## Uridylate-specific endoribonuclease (ENDOU), Homo sapiens

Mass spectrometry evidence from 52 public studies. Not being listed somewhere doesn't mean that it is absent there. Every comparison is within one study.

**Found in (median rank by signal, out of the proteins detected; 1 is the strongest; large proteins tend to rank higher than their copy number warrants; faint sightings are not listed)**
* placenta: #110 of 1600 (3 studies, 79 to 210)
* sputum: #390 of 1800 (3 studies, 220 to 510)
* buccal epithelial cells: #200 of 440 (1 study)
* saliva: #260 of 740 (11 studies, middle half 210 to 340)
* chorionic villi: #340 of 1100 (2 studies, 190 to 490)
* esophagus: #540 of 2100 (3 studies, 300 to 1000)
* vagina (microbial community with Homo sapiens): #280 of 520 (1 study)
* saliva (microbial community with Homo sapiens): #420 of 1100 (1 study)
* stratum corneum: #740 of 3500 (1 study)
* gingiva: #660 of 1400 (1 study)
* esophageal epithelium: #880 of 2500 (1 study)
* uterine fluid: #890 of 2400 (1 study)
* urine: #1200 of 2300 (1 study)
* placental villi: #1500 of 3200 (1 study)
* gingival crevicular fluid (Homo sapiens with microbial community): #1300 of 2500 (1 study)
* amniotic fluid: #1200 of 1800 (1 study)
* colon organoids: #2500 of 7500 (1 study)
* skin: #1800 of 3700 (5 studies, 570 to 2400)
* placental villi (Homo sapiens with Zika virus): #1900 of 3200 (1 study)
* skin organoid epidermis: #3300 of 7100 (1 study)
* organotypic epidermis: #3400 of 6700 (1 study)
* liver: #3300 of 4900 (1 study)
* ovarian tumor: #3800 of 6400 (1 study)
* head and neck squamous cell carcinoma tumor: #4800 of 9200 (1 study)
* NCI-H1568 cells: #4800 of 7200 (1 study)
* embryoid bodies: #6200 of 8900 (1 study)

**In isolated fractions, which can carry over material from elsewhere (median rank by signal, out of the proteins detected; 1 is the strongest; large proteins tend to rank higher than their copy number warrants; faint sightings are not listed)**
* placenta, culture medium: #79 of 360 (1 study)
* salivary pellicle, pellicle: #100 of 450 (1 study)

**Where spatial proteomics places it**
* nucleus (UniProt gives secreted): NCI-H1568 cells, NCI-H727 cells

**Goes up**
* albumin-depleted amniotic fluid from pregnant women | about 26 weeks vs about 20 weeks of gestation | 1.6x (n=7)
* albumin-depleted amniotic fluid from pregnant women | about 31-33 weeks vs about 20 weeks of gestation | 2.2x (n=7)
* albumin-depleted amniotic fluid from pregnant women | about 31-33 weeks vs about 26 weeks of gestation | 1.4x (n=7)
* embryoid bodies differentiated from human HS980 embryonic stem cells vs human HS980 embryonic stem cells | embryoid body differentiation vs undifferentiated stem cells | 2.1x (n=3)
* human induced pluripotent stem cells differentiated into keratinocytes in culture | day 17 of differentiation vs day 0 | quantified only in Day 17 (n=5)
* bioprinted 3D vascularized placenta barrier tissue models made from primary human trophoblasts and stroma cells | late-stage vs early-stage model | 18x (n=3)
* saliva of adults with stage III grade C periodontitis | 6 months after non-surgical periodontal treatment vs before treatment | 2.1x (n=10)

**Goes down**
* esophageal biopsies from people | active eosinophilic esophagitis vs controls without active disease | 3x (n=15)
* esophageal biopsies from humans | Barrett's esophagus vs normal esophagus | 2x (n=5)
* esophageal epithelial biopsies from adults | eosinophilic esophagitis vs healthy control | 3.1x (n=10)
* human induced pluripotent stem cells differentiated into keratinocytes in culture | passage 0 vs day 17 of differentiation | 2x (n=5)